# Cavia porcellus Eef1a1 (Elongation factor 1-alpha)

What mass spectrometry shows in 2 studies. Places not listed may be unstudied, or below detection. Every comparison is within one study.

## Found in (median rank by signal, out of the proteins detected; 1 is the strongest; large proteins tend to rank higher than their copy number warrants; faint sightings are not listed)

- sclera; no. 80 of 6100 (1 study)
- cochlea; no. 44 of 1300 (1 study)
- choroid; no. 120 of 6700 (1 study)
- retina; no. 160 of 6600 (1 study)